## FMP52, Protein FMP52, mitochondrial, Candida albicans [Q5AP65]

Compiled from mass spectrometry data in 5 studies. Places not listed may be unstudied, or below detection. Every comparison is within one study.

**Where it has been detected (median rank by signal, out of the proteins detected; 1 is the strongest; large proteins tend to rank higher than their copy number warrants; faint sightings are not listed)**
  cultured cells  rank 970 of 3600 (3 studies, 780 to 1000)
  bone marrow-derived macrophages (Mus musculus with Candida albicans)  rank 2300 of 9300 (1 study)

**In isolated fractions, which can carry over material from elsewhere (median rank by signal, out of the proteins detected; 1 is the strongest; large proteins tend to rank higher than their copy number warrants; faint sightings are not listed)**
  cultured cells, mitochondria  rank 160 of 2000 (1 study)